Uncharacterized protein C589.06c (SPAC589.06c), Schizosaccharomyces pombe

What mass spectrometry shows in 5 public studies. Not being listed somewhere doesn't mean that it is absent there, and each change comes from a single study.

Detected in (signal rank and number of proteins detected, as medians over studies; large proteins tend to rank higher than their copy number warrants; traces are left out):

• cultured cells; no. 600 of 2400 (3 studies, 540 to 880)

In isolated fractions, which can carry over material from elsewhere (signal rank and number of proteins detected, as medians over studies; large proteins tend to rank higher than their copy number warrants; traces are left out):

• cultured cells, culture medium; no. 320 of 2800 (1 study)

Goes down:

• phosphate-free medium for 12 h vs before starvation, in Schizosaccharomyces pombe whole-cell lysates: 1.5x
• phosphate-free medium for 24 h vs before starvation, in Schizosaccharomyces pombe whole-cell lysates: 2.4x